At5g48970 Mitochondrial thiamine diphosphate carrier 2, Arabidopsis thaliana

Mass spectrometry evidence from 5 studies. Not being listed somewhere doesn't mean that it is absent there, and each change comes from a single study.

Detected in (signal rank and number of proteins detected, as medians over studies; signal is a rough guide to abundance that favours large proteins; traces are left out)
* embryo | #140 of 1900 (1 study)
* seed | #2800 of 7800 (1 study)
* root | #3400 of 4800 (1 study)

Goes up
* seeds of Arabidopsis thaliana accession Cvi-0 vs seeds of Arabidopsis thaliana accession Col-0 | Cvi-0 vs Col-0, imbibed seeds, polysomal fraction | 1.9x (n=3)
* 8-day-old dark-grown seedlings of Arabidopsis thaliana | lon1-1 mutant vs wild type Col-0 | quantified only in lon1-1 mutant (n=3)